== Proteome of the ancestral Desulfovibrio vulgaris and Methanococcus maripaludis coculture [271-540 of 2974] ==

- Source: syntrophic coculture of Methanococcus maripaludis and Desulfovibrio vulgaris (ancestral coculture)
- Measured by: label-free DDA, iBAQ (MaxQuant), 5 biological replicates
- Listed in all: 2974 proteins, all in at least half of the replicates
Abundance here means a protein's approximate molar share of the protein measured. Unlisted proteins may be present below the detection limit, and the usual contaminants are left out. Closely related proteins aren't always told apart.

271. rpsS – Small ribosomal subunit protein uS19 [Q72CH6] from Nitratidesulfovibrio vulgaris — 0.072%
272. rpl6 – Large ribosomal subunit protein uL6 [Q6LXD7] from Methanococcus maripaludis — 0.071%
273. DVU_0283 – AhpF family protein/thioredoxin reductase [Q72FD1] from Nitratidesulfovibrio vulgaris — 0.071%
274. DVU_0881 – Elongation factor G [Q72DP8] from Nitratidesulfovibrio vulgaris — 0.071%
275. rplN – Large ribosomal subunit protein uL14 [Q72CH0] from Nitratidesulfovibrio vulgaris — 0.071%
276. fwdF – Tungsten containing formylmethanofuran dehydrogenase, subunit F [Q6LXV1] from Methanococcus maripaludis — 0.07%
277. atwA – Methyl coenzyme M reductase, component A2 [Q6LZK7] from Methanococcus maripaludis — 0.07%
278. leuC – 3-isopropylmalate dehydratase large subunit [Q6LY44] from Methanococcus maripaludis — 0.07%
279. atpB – A-type ATP synthase subunit B [Q6LYE6] from Methanococcus maripaludis — 0.07%
280. DVU_1690 – Transcriptional regulator, TetR family [Q72BE6] from Nitratidesulfovibrio vulgaris — 0.069%
281. P1 – 50S ribosomal protein L12 [Q6M0L2] from Methanococcus maripaludis — 0.069%
282. DVU_1937 – Phosphonate ABC transporter, periplasmic phosphonate-binding protein, putative [Q72AQ5] from Nitratidesulfovibrio vulgaris — 0.069%
283. DVU_0766 – Transporter, putative [Q72E13] from Nitratidesulfovibrio vulgaris — 0.068%
284. hsp20 – Heat shock protein Hsp20 [Q6LZE5] from Methanococcus maripaludis — 0.068%
285. rpoC – DNA-directed RNA polymerase subunit beta' [Q727C6] from Nitratidesulfovibrio vulgaris — 0.067%
286. galU – UTP--glucose-1-phosphate uridylyltransferase [Q72CK0] from Nitratidesulfovibrio vulgaris — 0.066%
287. DVU_2938 – HcyBio domain-containing protein [Q727B7] from Nitratidesulfovibrio vulgaris — 0.066%
288. rplC – Large ribosomal subunit protein uL3 [Q72CI0] from Nitratidesulfovibrio vulgaris — 0.066%
289. DVU_2290 – Hydrogenase, CooU subunit, putative [Q729Q9] from Nitratidesulfovibrio vulgaris — 0.066%
290. MMP1070 – Conserved hypothetical archaeal protein [Q6LYC1] from Methanococcus maripaludis — 0.066%
291. leuA – 2-isopropylmalate synthase [Q726X5] from Nitratidesulfovibrio vulgaris — 0.065%
292. hdrB1 – H(2)/formate:CoB-CoM heterodisulfide,ferredoxin reductase subunit B1 [Q6LY38] from Methanococcus maripaludis — 0.065%
293. rpsU – Small ribosomal subunit protein bS21 [Q72B46] from Nitratidesulfovibrio vulgaris — 0.065%
294. rps10 – Small ribosomal subunit protein uS10 [Q6LXI0] from Methanococcus maripaludis — 0.064%
295. DVU_1455 – zf-RING_7 domain-containing protein [Q72C29] from Nitratidesulfovibrio vulgaris — 0.064%
296. DVU_0752 – Amino acid ABC transporter, amino acid-binding protein [Q72E27] from Nitratidesulfovibrio vulgaris — 0.064%
297. DVU_1243 – Toluene tolerance family protein [Q72CP0] from Nitratidesulfovibrio vulgaris — 0.064%
298. atpH – ATP synthase subunit delta [Q72E01] from Nitratidesulfovibrio vulgaris — 0.064%
299. MMP1251 – CBS domain-containing protein [Q6LXU6] from Methanococcus maripaludis — 0.064%
300. cbiX – Sirohydrochlorin cobaltochelatase [P61819] from Methanococcus maripaludis — 0.063%
301. DVU_3162 – ABC transporter, periplasmic substrate-binding protein [Q725I7] from Nitratidesulfovibrio vulgaris — 0.063%
302. qrcC – Menaquinone reductase, iron-sulfur cluster-binding subunit [Q72E85] from Nitratidesulfovibrio vulgaris — 0.063%
303. DVU_2318 – Rubrerythrin, putative [Q729N2] from Nitratidesulfovibrio vulgaris — 0.063%
304. purP – 5-formaminoimidazole-4-carboxamide-1-(beta)-D-ribofuranosyl 5'-monophosphate synthetase [Q6LXH8] from Methanococcus maripaludis — 0.062%
305. guaB – Inosine-5-monophosphate dehydrogenase [Q72D85] from Nitratidesulfovibrio vulgaris — 0.062%
306. pnp – Polyribonucleotide nucleotidyltransferase [Q72ER6] from Nitratidesulfovibrio vulgaris — 0.061%
307. glpK – Glycerol kinase [Q726H4] from Nitratidesulfovibrio vulgaris — 0.061%
308. fusA – Elongation factor 2 [Q6LXI2] from Methanococcus maripaludis — 0.061%
309. hypB – Hydrogenase accessory protein HypB [Q729M1] from Nitratidesulfovibrio vulgaris — 0.061%
310. rpoB – DNA-directed RNA polymerase subunit beta [Q727C7] from Nitratidesulfovibrio vulgaris — 0.06%
311. DVU_0278 – Glyoxalase family protein [Q72FD6] from Nitratidesulfovibrio vulgaris — 0.06%
312. leuD – 3-isopropylmalate dehydratase small subunit [Q6M0Y2] from Methanococcus maripaludis — 0.059%
313. glpX – Fructose-1,6-bisphosphatase [Q72BU5] from Nitratidesulfovibrio vulgaris — 0.059%
314. MMP0704 – Iron-sulfur cluster carrier protein [Q6LZC5] from Methanococcus maripaludis — 0.059%
315. DVU_1826 – Uncharacterized protein [Q72B13] from Nitratidesulfovibrio vulgaris — 0.059%
316. rps3 – Small ribosomal subunit protein uS3 [Q6LXE7] from Methanococcus maripaludis — 0.058%
317. katA – Catalase [Q72WJ8] from Nitratidesulfovibrio vulgaris — 0.058%
318. DVU_0547 – High-affinity branched chain amino acid ABC transporter, periplasmic branched chain amino acid-binding protein [Q72EN0] from Nitratidesulfovibrio vulgaris — 0.058%
319. ahcY – Adenosylhomocysteinase [Q72EH1] from Nitratidesulfovibrio vulgaris — 0.058%
320. DVU_2784 – Dehydrogenase, FMN-dependent family [Q727S1] from Nitratidesulfovibrio vulgaris — 0.057%
321. DVU_0664 – Cysteine desulfurase [Q72EB4] from Nitratidesulfovibrio vulgaris — 0.057%
322. ftsz2 – Cell division protein FtsZ [Q6LX52] from Methanococcus maripaludis — 0.057%
323. rpl10 – Large ribosomal subunit protein uL10 [Q6M0L1] from Methanococcus maripaludis — 0.056%
324. ppiC – Peptidyl-prolyl cis-trans isomerase C [Q72C14] from Nitratidesulfovibrio vulgaris — 0.056%
325. cheY-3 – Chemotaxis protein CheY [Q726C5] from Nitratidesulfovibrio vulgaris — 0.056%
326. leuC – 3-isopropylmalate dehydratase large subunit [Q726X4] from Nitratidesulfovibrio vulgaris — 0.055%
327. ribH – 6,7-dimethyl-8-ribityllumazine synthase [P61940] from Nitratidesulfovibrio vulgaris — 0.055%
328. MMP0633 – Rubrerythrin [Q6LZJ4] from Methanococcus maripaludis — 0.055%
329. MMP1586 – Conserved hypothetical archaeal protein [Q6LWW8] from Methanococcus maripaludis — 0.055%
330. MMP1643 – Cell division protein SepF [Q6LWR4] from Methanococcus maripaludis — 0.055%
331. cydA – Cytochrome d ubiquinol oxidase, subunit I [Q726A2] from Nitratidesulfovibrio vulgaris — 0.054%
332. MMP0448 – Uncharacterized protein [Q6M025] from Methanococcus maripaludis — 0.054%
333. DVU_0133 – Uncharacterized protein [Q72FT0] from Nitratidesulfovibrio vulgaris — 0.054%
334. DVU_2516 – CBS domain protein [Q728T6] from Nitratidesulfovibrio vulgaris — 0.054%
335. DVU_3190 – FG-GAP repeat protein [Q725K4] from Nitratidesulfovibrio vulgaris — 0.053%
336. rpl7ae – Large ribosomal subunit protein eL8 [P62426] from Methanococcus maripaludis — 0.053%
337. ssb – Single-stranded DNA-binding protein [Q729X5] from Nitratidesulfovibrio vulgaris — 0.053%
338. argF – Ornithine carbamoyltransferase [Q72D35] from Nitratidesulfovibrio vulgaris — 0.053%
339. rpl30e – Large ribosomal subunit protein eL30 [Q6LXI6] from Methanococcus maripaludis — 0.052%
340. MMP1252 – CBS domain [Q6LXU5] from Methanococcus maripaludis — 0.052%
341. pyrG – CTP synthase [Q72BL2] from Nitratidesulfovibrio vulgaris — 0.052%
342. MMP0083 – Conserved archaeal protein [Q6M135] from Methanococcus maripaludis — 0.051%
343. MMP1637 – Conserved hypothetical archaeal protein [Q6LWR9] from Methanococcus maripaludis — 0.051%
344. atpA – A-type ATP synthase subunit A [Q6LYE7] from Methanococcus maripaludis — 0.051%
345. rplK – Large ribosomal subunit protein uL11 [P62433] from Nitratidesulfovibrio vulgaris — 0.051%
346. atpC – ATP synthase epsilon chain [Q72E05] from Nitratidesulfovibrio vulgaris — 0.051%
347. leuD – 3-isopropylmalate dehydratase small subunit [Q726X3] from Nitratidesulfovibrio vulgaris — 0.05%
348. rpl14e – Large ribosomal subunit protein eL14 [Q6LZK2] from Methanococcus maripaludis — 0.05%
349. DVU_0773 – Uncharacterized protein [Q72E06] from Nitratidesulfovibrio vulgaris — 0.05%
350. cheR-2 – Chemotaxis protein methyltransferase [Q72AC1] from Nitratidesulfovibrio vulgaris — 0.05%
351. rpl2 – Large ribosomal subunit protein uL2 [Q6LX08] from Methanococcus maripaludis — 0.05%
352. purE – N5-carboxyaminoimidazole ribonucleotide mutase [Q72ET1] from Nitratidesulfovibrio vulgaris — 0.05%
353. DVU_1005 – Uncharacterized protein [Q72DC4] from Nitratidesulfovibrio vulgaris — 0.05%
354. DVU_0671 – Glu_synthase domain-containing protein [Q72EA7] from Nitratidesulfovibrio vulgaris — 0.049%
355. prsA – Ribose-phosphate pyrophosphokinase [Q72BQ9] from Nitratidesulfovibrio vulgaris — 0.049%
356. DVU_0343 – HPCH/HPAI aldolase family protein [Q72F71] from Nitratidesulfovibrio vulgaris — 0.049%
357. MMP0176 – CDC48 cell division cycle protein family member [Q6M0U2] from Methanococcus maripaludis — 0.049%
358. MMP0059 – Conserved hypothetical archaeal protein [Q6M158] from Methanococcus maripaludis — 0.049%
359. MMP1188 – UPF0147 protein MMP1188 [Q6LY05] from Methanococcus maripaludis — 0.049%
360. DVU_3352 – Lipoprotein, putative [Q725S2] from Nitratidesulfovibrio vulgaris — 0.049%
361. DVU_0034 – DSBA-like thioredoxin domain protein [Q72G27] from Nitratidesulfovibrio vulgaris — 0.048%
362. feoB – Ferrous iron transport protein B [Q728N2] from Nitratidesulfovibrio vulgaris — 0.048%
363. DVU_1287 – Reductase, iron-sulfur binding subunit, putative [Q72CJ6] from Nitratidesulfovibrio vulgaris — 0.048%
364. DVU_0024 – Transcriptional regulator [Q72G37] from Nitratidesulfovibrio vulgaris — 0.047%
365. DVU_1469 – Ribosomal protein S1, putative [Q72C15] from Nitratidesulfovibrio vulgaris — 0.047%
366. ilvD – Dihydroxy-acid dehydratase [Q6M0F3] from Methanococcus maripaludis — 0.047%
367. DVU_0339 – D-isomer specific 2-hydroxyacid dehydrogenase family protein [Q72F75] from Nitratidesulfovibrio vulgaris — 0.047%
368. nusG – Transcription termination/antitermination protein NusG [Q727D2] from Nitratidesulfovibrio vulgaris — 0.046%
369. nusA – Probable transcription termination protein NusA [Q6LXI5] from Methanococcus maripaludis — 0.046%
370. purA – Adenylosuccinate synthetase [Q725K9] from Nitratidesulfovibrio vulgaris — 0.046%
371. DVU_3173 – Uncharacterized protein [Q725K0] from Nitratidesulfovibrio vulgaris — 0.046%
372. pgk – Phosphoglycerate kinase [P62412] from Nitratidesulfovibrio vulgaris — 0.045%
373. rpl21e – Large ribosomal subunit protein eL21 [Q6M125] from Methanococcus maripaludis — 0.045%
374. DVU_2059 – Glycosyl transferase, group 2 family protein [Q72AD8] from Nitratidesulfovibrio vulgaris — 0.045%
375. glnA – Glutamine synthetase, type I [Q725N2] from Nitratidesulfovibrio vulgaris — 0.045%
376. DVU_0645 – Methyl-accepting chemotaxis protein [Q72ED3] from Nitratidesulfovibrio vulgaris — 0.045%
377. asd – Aspartate-semialdehyde dehydrogenase [Q6LXG0] from Methanococcus maripaludis — 0.045%
378. rplO – Large ribosomal subunit protein uL15 [Q72CG1] from Nitratidesulfovibrio vulgaris — 0.045%
379. DVUA0108 – Uncharacterized protein [Q72WI1] from Nitratidesulfovibrio vulgaris — 0.045%
380. rpm – Transcription elongation factor IIS/RNA polymerase subunit homolog [Q6LXC3] from Methanococcus maripaludis — 0.045%
381. hcp – Hydroxylamine reductase [P31101] from Nitratidesulfovibrio vulgaris — 0.044%
382. DVU_1864 – DNA-binding protein HU, beta subunit, putative [Q72AX6] from Nitratidesulfovibrio vulgaris — 0.044%
383. ilvD – Dihydroxy-acid dehydratase [Q725Q1] from Nitratidesulfovibrio vulgaris — 0.044%
384. MMP0961 – DUF2193 domain-containing protein [Q6LYM9] from Methanococcus maripaludis — 0.043%
385. DVU_0683 – Protein HflC [Q72E95] from Nitratidesulfovibrio vulgaris — 0.043%
386. MMP0369 – Methanogen extracellular protein (TIGR04279 family) [Q6M0A2] from Methanococcus maripaludis — 0.043%
387. DVU_0353 – Alcohol dehydrogenase, iron-containing [Q72F61] from Nitratidesulfovibrio vulgaris — 0.043%
388. DVU_0259 – DNA-binding response regulator [Q72FF5] from Nitratidesulfovibrio vulgaris — 0.042%
389. pstS – Phosphate-binding protein [Q728X5] from Nitratidesulfovibrio vulgaris — 0.042%
390. dnaN – Beta sliding clamp [Q72G58] from Nitratidesulfovibrio vulgaris — 0.042%
391. DVU_3032 – LUD_dom domain-containing protein [Q726S4] from Nitratidesulfovibrio vulgaris — 0.042%
392. DVU_1981 – Nucleotide-binding protein DVU_1981 [Q72AL1] from Nitratidesulfovibrio vulgaris — 0.042%
393. mtrB – Tetrahydromethanopterin S-methyltransferase subunit B [Q6LWZ1] from Methanococcus maripaludis — 0.042%
394. DVU_2250 – AMP-binding protein [Q729U8] from Nitratidesulfovibrio vulgaris — 0.041%
395. gcvH – Glycine cleavage system H protein [Q72C58] from Nitratidesulfovibrio vulgaris — 0.041%
396. DVU_0857 – Radical SAM domain protein [Q72DS2] from Nitratidesulfovibrio vulgaris — 0.041%
397. DVU_2297 – Glycine/betaine/L-proline ABC transporter, periplasmic-binding protein [Q729Q3] from Nitratidesulfovibrio vulgaris — 0.041%
398. MMP1016 – CBS domain-containing protein [Q6LYH5] from Methanococcus maripaludis — 0.041%
399. rpl40e – Large ribosomal subunit protein eL40 [P62026] from Methanococcus maripaludis — 0.041%
400. DVU_1791 – GatB/Yqey family protein [Q72B47] from Nitratidesulfovibrio vulgaris — 0.041%
401. MMP1168 – ABC transporter ATP-binding protein [Q6LY25] from Methanococcus maripaludis — 0.041%
402. MMP1615 – FeS_assembly_P domain-containing protein [Q6LWU1] from Methanococcus maripaludis — 0.04%
403. DVU_3347 – Pyruvate ferredoxin/flavodoxin oxidoreductase family protein [Q725S7] from Nitratidesulfovibrio vulgaris — 0.04%
404. DVU_0883 – Glutaredoxin, putative [Q72DP6] from Nitratidesulfovibrio vulgaris — 0.04%
405. MMP1136 – Rubrerythrin [Q6LY55] from Methanococcus maripaludis — 0.04%
406. ftsZ – Cell division protein FtsZ [Q6LXB6] from Methanococcus maripaludis — 0.04%
407. DVU_0138 – Response regulator [Q72FS5] from Nitratidesulfovibrio vulgaris — 0.039%
408. DVU_0493 – DUF1844 domain-containing protein [Q72ES6] from Nitratidesulfovibrio vulgaris — 0.039%
409. MMP0908 – CBS domain [Q6LYT0] from Methanococcus maripaludis — 0.039%
410. DVU_2903 – HD domain protein [Q727F2] from Nitratidesulfovibrio vulgaris — 0.039%
411. fbp – Fructose-1,6-bisphosphate aldolase/phosphatase [Q6M0F4] from Methanococcus maripaludis — 0.039%
412. mreB-1 – Cell shape-determining protein MreB [Q72DZ0] from Nitratidesulfovibrio vulgaris — 0.039%
413. argH – Argininosuccinate lyase [Q72D36] from Nitratidesulfovibrio vulgaris — 0.039%
414. tbp – TATA-box-binding protein [Q6M0L3] from Methanococcus maripaludis — 0.039%
415. DVU_3349 – Pyruvate flavodoxin/ferredoxin oxidoreductase, thiamine diP-binding domain protein [Q725S5] from Nitratidesulfovibrio vulgaris — 0.038%
416. MMP0096 – Aminotransferase (Subgroup I) [Q6M122] from Methanococcus maripaludis — 0.038%
417. fabI – Enoyl-[acyl-carrier-protein] reductase [Q72DY5] from Nitratidesulfovibrio vulgaris — 0.038%
418. DVU_0462 – Bifunctional chorismate mutase/prephenate dehydratase [Q72EV6] from Nitratidesulfovibrio vulgaris — 0.038%
419. rps13 – Small ribosomal subunit protein uS13 [Q6LXN1] from Methanococcus maripaludis — 0.037%
420. qrcA – Menaquinone reductase, multiheme cytochrome c subunit [P0DOV3] from Nitratidesulfovibrio vulgaris — 0.037%
421. MMP0091 – Conserved hypothetical archaeal protein [Q6M127] from Methanococcus maripaludis — 0.037%
422. gap-2 – Glyceraldehyde-3-phosphate dehydrogenase [Q72A53] from Nitratidesulfovibrio vulgaris — 0.037%
423. DVU_2680 – Flavodoxin [P00323] from Nitratidesulfovibrio vulgaris — 0.037%
424. DVU_3282 – ADP-ribosylglycohydrolase family protein [Q725Z2] from Nitratidesulfovibrio vulgaris — 0.037%
425. MMP0082 – Glutamate synthase large subunit archaeal subunit 3 [Q6M136] from Methanococcus maripaludis — 0.037%
426. DVU_0684 – Protein HflK [Q72E94] from Nitratidesulfovibrio vulgaris — 0.037%
427. MMP1169 – SUF system FeS cluster assembly SufBD core domain-containing protein [Q6LY24] from Methanococcus maripaludis — 0.037%
428. DVU_1857 – Methyl-accepting chemotaxis protein [Q72AY3] from Nitratidesulfovibrio vulgaris — 0.037%
429. DVUA0132 – CRISPR-associated protein, TM1801 family [Q72WF7] from Nitratidesulfovibrio vulgaris — 0.036%
430. DVU_1368 – Rhodanese-like domain protein [Q72CB5] from Nitratidesulfovibrio vulgaris — 0.036%
431. infC – Translation initiation factor IF-3 [Q728R6] from Nitratidesulfovibrio vulgaris — 0.036%
432. rpoZ – DNA-directed RNA polymerase subunit omega [Q725M7] from Nitratidesulfovibrio vulgaris — 0.036%
433. DVU_2837 – HSDR_N_2 domain-containing protein [Q727L8] from Nitratidesulfovibrio vulgaris — 0.036%
434. DVU_3253 – Phenylacetate-coenzyme A ligase, putative [Q726B2] from Nitratidesulfovibrio vulgaris — 0.036%
435. DVU_1012 – Hemolysin-type calcium-binding repeat protein [Q72DB7] from Nitratidesulfovibrio vulgaris — 0.036%
436. aspC – Aspartate aminotransferase [Q6M080] from Methanococcus maripaludis — 0.036%
437. MMP0618 – Uncharacterized protein MMP0618 [P0CW49] from Methanococcus maripaludis — 0.036%
438. DVU_3272 – TPR domain protein [Q726A1] from Nitratidesulfovibrio vulgaris — 0.036%
439. nac – Nascent polypeptide-associated complex protein [Q6M0I0] from Methanococcus maripaludis — 0.036%
440. guaA – GMP synthase [glutamine-hydrolyzing] [Q72D86] from Nitratidesulfovibrio vulgaris — 0.036%
441. rplX – Large ribosomal subunit protein uL24 [Q72CG9] from Nitratidesulfovibrio vulgaris — 0.035%
442. DVU_0251 – Probable membrane transporter protein [Q72FG3] from Nitratidesulfovibrio vulgaris — 0.035%
443. DVU_2577 – DNA-binding response regulator, LuxR family [Q728M6] from Nitratidesulfovibrio vulgaris — 0.035%
444. leuB – 3-isopropylmalate dehydrogenase [Q726X1] from Nitratidesulfovibrio vulgaris — 0.035%
445. DVU_1457 – Thioredoxin reductase, putative [Q72C27] from Nitratidesulfovibrio vulgaris — 0.035%
446. DVU_1980 – Uncharacterized protein [Q72AL2] from Nitratidesulfovibrio vulgaris — 0.035%
447. nusA – Transcription termination/antitermination protein NusA [Q72EQ9] from Nitratidesulfovibrio vulgaris — 0.035%
448. DVU_1851 – Peptidase, M23/M37 family [Q72AY9] from Nitratidesulfovibrio vulgaris — 0.034%
449. dksA – RNA polymerase-binding transcription factor DksA [Q72A47] from Nitratidesulfovibrio vulgaris — 0.034%
450. glcB – Malate synthase G [Q72E78] from Nitratidesulfovibrio vulgaris — 0.034%
451. pyk – Pyruvate kinase [Q728T8] from Nitratidesulfovibrio vulgaris — 0.034%
452. MMP1047 – DUF22 domain-containing protein [Q6LYE4] from Methanococcus maripaludis — 0.034%
453. thiH – ThiH protein [Q72AA4] from Nitratidesulfovibrio vulgaris — 0.034%
454. moeA – Molybdopterin molybdenumtransferase [Q726W6] from Nitratidesulfovibrio vulgaris — 0.034%
455. mat – S-adenosylmethionine synthase [P0CW63] from Methanococcus maripaludis — 0.034%
456. DVU_0319 – NAD-dependent epimerase/dehydratase family protein [Q72F95] from Nitratidesulfovibrio vulgaris — 0.034%
457. DVU_1604 – Uncharacterized protein [Q72BN1] from Nitratidesulfovibrio vulgaris — 0.034%
458. MMP1148 – Putative snRNP Sm-like protein [Q6LY45] from Methanococcus maripaludis — 0.033%
459. lysA-1 – Diaminopimelate decarboxylase [Q72BI9] from Nitratidesulfovibrio vulgaris — 0.033%
460. ispG – 4-hydroxy-3-methylbut-2-en-1-yl diphosphate synthase (flavodoxin) [Q72CD9] from Nitratidesulfovibrio vulgaris — 0.033%
461. DVU_3066 – DNA-binding protein [Q726P0] from Nitratidesulfovibrio vulgaris — 0.033%
462. eif1a – Translation initiation factor 1A [Q6LZM1] from Methanococcus maripaludis — 0.033%
463. aroA' – 2-amino-3,7-dideoxy-D-threo-hept-6-ulosonate synthase [Q6LZE3] from Methanococcus maripaludis — 0.033%
464. DVU_1568 – Ferritin [Q72BR6] from Nitratidesulfovibrio vulgaris — 0.033%
465. DVU_1039 – Lipoprotein, putative [Q72D90] from Nitratidesulfovibrio vulgaris — 0.033%
466. tkt – Transketolase [Q728S3] from Nitratidesulfovibrio vulgaris — 0.032%
467. mcrD – Methyl-coenzyme M reductase I, protein D [Q6LWZ8] from Methanococcus maripaludis — 0.032%
468. dapA – 4-hydroxy-tetrahydrodipicolinate synthase [Q72AX2] from Nitratidesulfovibrio vulgaris — 0.032%
469. MMP0157 – DNA-binding protein MMP0157 [Q6M0W1] from Methanococcus maripaludis — 0.032%
470. DVU_0841 – Aminotransferase [Q72DT8] from Nitratidesulfovibrio vulgaris — 0.032%
471. DVU_0665 – Nitrogen fixation protein NifU [Q72EB3] from Nitratidesulfovibrio vulgaris — 0.032%
472. infB – Translation initiation factor IF-2 [Q72ER1] from Nitratidesulfovibrio vulgaris — 0.032%
473. DVU_2582 – Transcriptional regulator, TetR family [Q728M1] from Nitratidesulfovibrio vulgaris — 0.032%
474. ppiB – Peptidylprolyl isomerase [Q6LY62] from Methanococcus maripaludis — 0.032%
475. MMP0479 – Uncharacterized protein [Q6LZZ4] from Methanococcus maripaludis — 0.032%
476. clpP – ATP-dependent Clp protease proteolytic subunit [Q72CE8] from Nitratidesulfovibrio vulgaris — 0.032%
477. MMP0312 – Conserved hypothetical archaeal protein [Q6M0F9] from Methanococcus maripaludis — 0.032%
478. argG – Argininosuccinate synthase [P61527] from Methanococcus maripaludis — 0.032%
479. ilvN – Acetohydroxyacid synthase small subunit [Q6LZH7] from Methanococcus maripaludis — 0.031%
480. fba – Fructose-1,6-bisphosphate aldolase, class II [Q72A54] from Nitratidesulfovibrio vulgaris — 0.031%
481. ilvE – Branched-chain-amino-acid aminotransferase [Q725L6] from Nitratidesulfovibrio vulgaris — 0.031%
482. vhuG – F420-non-reducing hydrogenase subunit [Q6LWL4] from Methanococcus maripaludis — 0.031%
483. DVU_0186 – DUF169 domain-containing protein [Q72FM7] from Nitratidesulfovibrio vulgaris — 0.031%
484. purC – Phosphoribosylaminoimidazole-succinocarboxamide synthase [Q6LZT3] from Methanococcus maripaludis — 0.031%
485. DVU_1458 – Chemotaxis protein CheZ [Q72C26] from Nitratidesulfovibrio vulgaris — 0.031%
486. argF – Ornithine carbamoyltransferase [Q6LZS1] from Methanococcus maripaludis — 0.031%
487. gap – Glyceraldehyde-3-phosphate dehydrogenase [Q6M0E6] from Methanococcus maripaludis — 0.031%
488. recR – Recombination protein RecR [Q725L3] from Nitratidesulfovibrio vulgaris — 0.03%
489. fdnG-2 – Formate dehydrogenase, alpha subunit, selenocysteine-containing [Q728X0] from Nitratidesulfovibrio vulgaris — 0.03%
490. DVU_1434 – Uncharacterized protein [Q72C50] from Nitratidesulfovibrio vulgaris — 0.03%
491. MMP0250 – Ribosome maturation protein SDO1 [Q6M0M0] from Methanococcus maripaludis — 0.03%
492. rpoK – DNA-directed RNA polymerase, subunit K [Q6LXM3] from Methanococcus maripaludis — 0.03%
493. fabG – 3-oxoacyl-[acyl-carrier-protein] reductase [Q72CS7] from Nitratidesulfovibrio vulgaris — 0.03%
494. DVU_1951 – Indolepyruvate oxidoreductase subunit IorA [Q72AP1] from Nitratidesulfovibrio vulgaris — 0.03%
495. DVU_1021 – SUF system FeS cluster assembly SufBD core domain-containing protein [Q72DA8] from Nitratidesulfovibrio vulgaris — 0.03%
496. DVU_1784 – Oxidoreductase, short-chain dehydrogenase/reductase family [Q72B54] from Nitratidesulfovibrio vulgaris — 0.029%
497. DVU_2496 – Lipoprotein, putative [Q728V6] from Nitratidesulfovibrio vulgaris — 0.029%
498. psmB – Proteasome subunit beta [Q6LZD4] from Methanococcus maripaludis — 0.029%
499. DVU_1876 – DnaJ protein, putative [Q72AW4] from Nitratidesulfovibrio vulgaris — 0.029%
500. ftsH – ATP-dependent zinc metalloprotease FtsH [Q72CK5] from Nitratidesulfovibrio vulgaris — 0.029%
501. DVU_2138 – LUD_dom domain-containing protein [Q72A59] from Nitratidesulfovibrio vulgaris — 0.029%
502. DVUA0111 – Type III secretion system protein, IpaC family, putative [Q72WH8] from Nitratidesulfovibrio vulgaris — 0.029%
503. DVU_0461 – Predicted 3-dehydroquinate synthase [Q72EV7] from Nitratidesulfovibrio vulgaris — 0.029%
504. MMP0388 – Digeranylgeranylglycerophospholipid reductase [Q6M083] from Methanococcus maripaludis — 0.028%
505. DVU_0734 – Uroporphyrinogen-III C-methyltransferase [Q72E45] from Nitratidesulfovibrio vulgaris — 0.028%
506. DVU_1850 – CBS domain protein [Q72AZ0] from Nitratidesulfovibrio vulgaris — 0.028%
507. DVU_1911 – CBS domain protein [Q72AT0] from Nitratidesulfovibrio vulgaris — 0.028%
508. DVUA0126 – Tir chaperone family protein [Q72WG3] from Nitratidesulfovibrio vulgaris — 0.028%
509. nusB – Transcription antitermination protein NusB [Q72CT6] from Nitratidesulfovibrio vulgaris — 0.028%
510. secG – Protein-export membrane protein SecG [Q72BG0] from Nitratidesulfovibrio vulgaris — 0.028%
511. ettA – Energy-dependent translational throttle protein EttA [Q728L7] from Nitratidesulfovibrio vulgaris — 0.028%
512. DVU_1289 – Reductase, iron-sulfur binding subunit, putative [Q72CJ4] from Nitratidesulfovibrio vulgaris — 0.028%
513. DVU_0414 – NADP-dependent malic enzyme-related protein [Q72F04] from Nitratidesulfovibrio vulgaris — 0.028%
514. DVU_0614 – Uncharacterized protein [Q72EG4] from Nitratidesulfovibrio vulgaris — 0.028%
515. atpE – A-type ATP synthase subunit E [Q6LYF0] from Methanococcus maripaludis — 0.028%
516. DVU_0494 – Aminotransferase, class V [Q72ES5] from Nitratidesulfovibrio vulgaris — 0.027%
517. DVU_2336 – Carboxyl-terminal protease [Q729L4] from Nitratidesulfovibrio vulgaris — 0.027%
518. pgi – Glucose-6-phosphate isomerase [Q725H4] from Nitratidesulfovibrio vulgaris — 0.027%
519. rpoD – DNA-directed RNA polymerase, subunit D [Q6LXM8] from Methanococcus maripaludis — 0.027%
520. DVU_3117 – Uncharacterized protein [Q726J0] from Nitratidesulfovibrio vulgaris — 0.027%
521. MMP0542 – Phosphoserine phosphatase [Q6LZT1] from Methanococcus maripaludis — 0.027%
522. DVU_0398 – HMGL-like domain protein [Q72F17] from Nitratidesulfovibrio vulgaris — 0.027%
523. tyrS – Tyrosine--tRNA ligase [Q72DH6] from Nitratidesulfovibrio vulgaris — 0.027%
524. DVU_0675 – Amino acid ABC transporter, periplasmic amino acid-binding protein [Q72EA3] from Nitratidesulfovibrio vulgaris — 0.026%
525. vhuU – F420-non-reducing hydrogenase vhu subunit U [P0C1V5] from Methanococcus maripaludis — 0.026%
526. DVU_3379 – Vitamin B12-dependent ribonucleotide reductase [Q725P5] from Nitratidesulfovibrio vulgaris — 0.026%
527. DVU_2966 – Response regulator [Q726Z0] from Nitratidesulfovibrio vulgaris — 0.026%
528. DVU_2326 – Conserved domain protein [Q729M4] from Nitratidesulfovibrio vulgaris — 0.026%
529. tpiA – Triosephosphate isomerase [Q72BF9] from Nitratidesulfovibrio vulgaris — 0.026%
530. MMP1358 – Ferredoxin [Q6LXJ2] from Methanococcus maripaludis — 0.026%
531. rny – Ribonuclease Y [Q728D2] from Nitratidesulfovibrio vulgaris — 0.026%
532. ugd – UDP-glucose 6-dehydrogenase [Q72AT3] from Nitratidesulfovibrio vulgaris — 0.026%
533. DVU_1366 – Lipoprotein, putative [Q72CB7] from Nitratidesulfovibrio vulgaris — 0.026%
534. greA – Transcription elongation factor GreA [Q725M4] from Nitratidesulfovibrio vulgaris — 0.026%
535. DVU_1913 – Aspartokinase [Q72AS8] from Nitratidesulfovibrio vulgaris — 0.026%
536. DVU_0274 – Uncharacterized protein [Q72FE0] from Nitratidesulfovibrio vulgaris — 0.026%
537. sodB – Superoxide dismutase [Q729E1] from Nitratidesulfovibrio vulgaris — 0.026%
538. DVU_0980 – DAK2 domain protein [Q72DE9] from Nitratidesulfovibrio vulgaris — 0.025%
539. rpmG – Large ribosomal subunit protein bL33 [Q727D4] from Nitratidesulfovibrio vulgaris — 0.025%
540. DVU_1472 – Endopeptidase La [Q72C12] from Nitratidesulfovibrio vulgaris — 0.025%